== MYPOP, Myb-related transcription factor, partner of profilin, Homo sapiens [Q86VE0] ==

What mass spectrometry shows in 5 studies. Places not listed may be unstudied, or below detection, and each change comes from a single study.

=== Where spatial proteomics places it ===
- nucleus	HEK293 cells

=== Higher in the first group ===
- ancestral SARS-CoV-2 (7 days) vs UV-inactivated ancestral virus [human Calu-3 lung adenocarcinoma cells]: 1.4-fold (n=3)

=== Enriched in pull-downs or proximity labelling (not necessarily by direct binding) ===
- unmodified AMANZI A RNA pull-down vs sense control RNA pull-down [RNA pull-downs from nuclear extract of human cultured cells]: quantified only in AMANZI A unmodified (n=3)

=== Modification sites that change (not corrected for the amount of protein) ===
- S178 phosphorylation (Q86VE0): 10% serum (10 min) vs untreated [human cardiac myocytes (HCM) in culture]: 9.4-fold lower (n=4)
- S178 phosphorylation (Q86VE0): 10% serum (10 min) vs untreated [human ML-1 cells]: 40-fold lower (n=4)
- S202 phosphorylation (Q86VE0): LB-100 (4 µM, 12 h) vs untreated [human SW-480 colorectal adenocarcinoma cells]: 1.7-fold lower (n=4)
- S219 phosphorylation (Q86VE0): 10% serum (10 min) vs untreated [human HepG2 cells]: 51-fold lower (n=4)